== GNL3-BirA proximity labelling in human HEK293 cells: doxycycline plus biotin against doxycycline alone ==

GNL3 (nucleostemin) is a nucleolar GTPase that takes part in ribosome assembly and helps sustain cell proliferation. In this experiment HEK293 Flp-In T-REx cells were induced with doxycycline to express GNL3 fused to the BirA biotin ligase. One set of cells was given biotin as well, so that nearby proteins were biotinylated. The other set was not. Biotinylated proteins were then pulled down with streptavidin. Comparing the two separates true proximity labelling from proteins that bind the beads or carry natural biotin.

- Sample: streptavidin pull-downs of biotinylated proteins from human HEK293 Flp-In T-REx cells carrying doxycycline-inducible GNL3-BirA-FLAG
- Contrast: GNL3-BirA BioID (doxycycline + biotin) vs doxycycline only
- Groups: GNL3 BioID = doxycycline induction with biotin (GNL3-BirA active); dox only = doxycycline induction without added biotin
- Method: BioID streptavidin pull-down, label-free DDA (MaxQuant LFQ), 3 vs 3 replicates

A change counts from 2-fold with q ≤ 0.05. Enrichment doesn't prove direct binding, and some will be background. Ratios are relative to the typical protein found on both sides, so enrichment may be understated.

Of 345 proteins tested, 15 were enriched.

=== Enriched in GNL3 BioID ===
gene_name,protein_name,factor
MKI67,Proliferation marker protein Ki-67,130×
GNL3,Guanine nucleotide-binding protein-like 3,91×
EXOSC10,Exosome complex component 10,64×
NCL,Nucleolin,34×
TPX2,Targeting protein for Xklp2,22×
DDX50,ATP-dependent RNA helicase DDX50,11×
CCT8,T-complex protein 1 subunit theta,8.8×
TMPO,"Lamina-associated polypeptide 2, isoform alpha",6×

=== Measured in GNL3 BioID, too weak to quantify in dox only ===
symbol,protein,replicates_detected
ZBTB33,Transcriptional regulator Kaiso,3/3
NOL11,Nucleolar protein 11,3/3
ESF1,ESF1 homolog,3/3
RRS1,Ribosome biogenesis regulatory protein homolog,3/3
LAS1L,Ribosomal biogenesis protein LAS1L,3/3
WDR36,WD repeat-containing protein 36,3/3
MRTFB,Myocardin-related transcription factor B,3/3

Several ribosome-biogenesis factors, including NOL11, ESF1, RRS1, LAS1L and WDR36, were detected only when biotin was added. Alongside them are Ki-67, nucleolin and EXOSC10, which points to a nucleolar neighbourhood for GNL3. The labelling reports proximity rather than direct binding.